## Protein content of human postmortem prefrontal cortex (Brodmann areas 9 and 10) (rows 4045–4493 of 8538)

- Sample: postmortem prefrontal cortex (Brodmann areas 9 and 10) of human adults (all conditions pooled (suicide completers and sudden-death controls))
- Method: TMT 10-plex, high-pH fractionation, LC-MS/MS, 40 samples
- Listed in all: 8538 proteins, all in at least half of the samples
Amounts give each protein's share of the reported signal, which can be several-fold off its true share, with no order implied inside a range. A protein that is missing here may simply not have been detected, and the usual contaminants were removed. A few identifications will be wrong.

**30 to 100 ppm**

- AAMDC
- ABCC1
- ACAD11
- ACBD3
- AFAP1L2
- AKAP11
- ALDH1A3
- APBA2
- APIP
- APOA2
- ARAP1
- ASCC3
- ASIC1
- B3GLCT
- BABAM2
- BBS7
- BCKDHB
- BICD2
- BIN3
- BOLA2
- BOLA3
- C1QL3
- CA11
- CACHD1
- CASKIN2
- CCNYL1
- CD38
- CD55
- CD82
- CDC27
- CDH9
- CEP97
- CHD5
- CHGB
- CHUK
- CLCN6
- CLDND1
- CNNM3
- CNR1
- COL6A2
- COLEC12
- COMMD9
- COQ3
- COQ6
- COX14
- CPSF1
- CTSZ
- CYTH3
- DDRGK1
- DDT
- DDX24
- DDX27
- DDX28
- DENND4C
- DHCR7
- DIS3
- DLG5
- EIF2B1
- EIF2B5
- EIF3G
- EIF3K
- ELAPOR2
- ELP2
- EMC3
- ENC1
- ENTPD3
- EPB41L5
- ERGIC3
- ERI3
- ERMN
- EVI5
- F3
- F8A1
- FAM195B
- FBXO44
- FEN1
- FERRY3
- FLRT2
- FLT1
- FOCAD
- GABARAP
- GABRB3
- GARNL3
- GDE1
- GET1
- GGT5
- GIGYF1
- GLRX
- GLS2
- GNAL
- GOLGA7
- GOLIM4
- GSPT2
- GSTA4
- H0YHG0 (DnaJ homolog subfamily C member 14)
- H1-3
- H2AC4
- H7C417 (CRAL-TRIO domain-containing protein)
- HLCS
- HMBS
- HPCA
- HSPBP1
- HTATIP2
- IDI1
- IFIT3
- IFIT5
- IGSF1
- ISLR2
- ITPK1
- KCND3
- LEMD3
- LGALS8
- LPGAT1
- LRFN2
- LRRC4B
- LYPLA1
- MAGOHB
- MAP3K4
- MAP6D1
- MB21D2
- MCC
- MCEE
- MCM3AP
- MEGF8
- MFSD6
- MLIP
- MMRN2
- MRPL28
- MRPL41
- MRPS10
- MRPS30
- MTUS2
- MYBBP1A
- MYO1E
- NAA25
- NCOA5
- NEK7
- NEK9
- NEURL4
- NMT2
- NPC1
- NRAS
- NRD1
- NT5C1A
- NUB1
- NUDT16
- NUDT4
- NUP160
- OCIAD2
- ORM1
- OSBPL10
- OSCP1
- OTUD6B
- PALD1
- PDCD4
- PDZD4
- PHACTR3
- PI4KB
- PODXL
- PPFIBP1
- PPL
- PPM1J
- PPP1R14A
- PPP4R4
- PRDX4
- PRKAB2
- PRRT1
- PYCR3
- RAB11FIP2
- RAB28
- RAB29
- RAB30
- RASGRP2
- RBP1
- RCC1
- RGMA
- RGS17
- RHOT2
- RIC3
- RMC1
- RMND5A
- RNF213
- RRP12
- RUNDC3B
- RWDD1
- SASH1
- SCD5
- SDF4
- SDSL
- SEC61A2
- SELENOH
- SEPW1
- SH3BP5L
- SHISA9
- SLC13A5
- SLC2A5
- SLC39A6
- SLC41A3
- SLC43A2
- SLC4A3
- SLIT2
- SLITRK1
- SNX15
- SNX18
- SRSF11
- STX16-NPEPL1
- SV2C
- SYT13
- TACC2
- TAPT1
- TBL1XR1
- TIMM29
- TMCC2
- TMEM245
- TNPO2
- TNPO3
- TRAPPC2L
- TRHDE
- TRIQK
- TRMT1
- TRMT11
- TTC21B
- TTC9C
- TUB
- UAP1L1
- UBE2Z
- UBR5
- UBXN2B
- UFC1
- UFM1
- USP35
- VTN
- WDR18
- WDR77
- WDTC1
- XRCC1
- ZC3HAV1
- ZDHHC5
- ZFYVE9

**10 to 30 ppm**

- ACY3
- ADRA2A
- AFTPH
- AKR7A3
- AMFR
- AMIGO1
- AP1S2
- ARHGEF4
- ARMC6
- ARSB
- ATP11A
- B4GALNT1
- BCAS2
- BCAT2
- BTF3L4
- BZW2
- C11orf54
- C19orf25
- C1QTNF4
- CACNB2
- CBL
- CCDC9
- CD200
- CDC42EP4
- CES1
- CHRM1
- CKM
- CLCN4
- CLCN7
- CLEC16A
- CLIC1
- CLVS1
- CMIP
- CNOT3
- COLGALT1
- CORO6
- CSNK1D
- CTPS2
- DCAKD
- DDHD1
- DKK3
- DTYMK
- DVL1
- EFNB2
- EMC4
- ENTPD1
- EPHB1
- EPS8
- ERBIN
- FAM120C
- FBXW9
- FCHSD2
- FGD4
- FGF12
- FLAD1
- FNTB
- FXYD1
- GABRD
- GALC
- GALNT17
- GBP1
- GCSH
- GID8
- GLRA3
- GOSR2
- GPC5
- HBG2
- HEATR1
- HYI
- IFT172
- IGHV3-72
- ILKAP
- IMPACT
- ISCA2
- ITGAM
- ITM2B
- KCNJ10
- KCNJ4
- KCNT1
- KIRREL3
- L3HYPDH
- LAMA1
- LARP6
- LGI2
- LPHN2
- LRRTM4
- LSG1
- LSM12
- LSM7
- MAP3K13
- MCF2L2
- METTL13
- MFAP1
- MRPL21
- MRPL53
- MRPS16
- MRPS2
- MRPS6
- MTM1
- MTMR7
- MTPAP
- MTRES1
- MVK
- MYG1
- NACAD
- NDUFA1
- NDUFAF6
- NEK1
- NEURL1
- NFAT5
- NGLY1
- NIPAL3
- NPEPL1
- NRBF2
- NT5C
- NT5C3A
- NUP107
- NUP188
- NUP85
- NXF1
- PABPC1L2A
- PAIP1
- PAK4
- PARL
- PCBD1
- PCNP
- PCYT1B
- PDE6D
- PDF
- PDK1
- PHF5A
- PHIP
- PIP5K1A
- PLBD2
- PLLP
- PLRG1
- PNMA2
- PNPLA7
- POLR3B
- POMGNT2
- PPP1R3F
- PRPF4
- PTPN2
- R3HDM2
- RAB33B
- RABGGTB
- RAF1
- RBBP4
- RBM15
- RBM8A
- RHOC
- RNF31
- RPS6KA5
- RRM2B
- RTN4R
- S100A10
- SAR1B
- SATB2
- SCAPER
- SCFD2
- SEC23B
- SEMA4C
- SF3A2
- SH2B1
- SLC25A18
- SLC25A20
- SLC25A42
- SLC27A2
- SLITRK4
- SMARCE1
- SNAPIN
- SNRPD3
- SORCS3
- SPOCK2
- SPRED1
- SRSF5
- SSH3
- SST
- SSTR2
- SUMO1
- SUPT6H
- SYNJ2BP-COX16
- TENM1
- TGFB1I1
- THG1L
- TMEM160
- TMEM181
- TMEM214
- TMEM38A
- TMF1
- TMX4
- TNS2
- TOR1A
- TRA2A
- TRMT112
- TXNDC17
- UBE2H
- UBTD2
- VPS37B
- VSTM2L
- WASHC3
- WDR19
- WDR24
- WWOX
- XKR4
- YTHDC1
- YTHDC2
- ZFYVE19
- ZNF512
- ZYG11B